# lrgB (Antiholin-like protein LrgB), Bacillus subtilis

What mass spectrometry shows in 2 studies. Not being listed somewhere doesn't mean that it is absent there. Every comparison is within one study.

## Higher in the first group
- 3% ethanol (60 min) vs untreated, in stressosome deletion strain, in Bacillus subtilis PY79 cells with clean deletion of rsbRA-rsbS and all other stressosome components: quantified only in Deletion ethanol (n=3)
- 20 h vs 8 h of biofilm growth, in pellicle biofilm of Bacillus subtilis NCIB 3610: quantified only in 20 h (n=3)
- 32 h vs 8 h of biofilm growth, in pellicle biofilm of Bacillus subtilis NCIB 3610: quantified only in 32 h (n=3)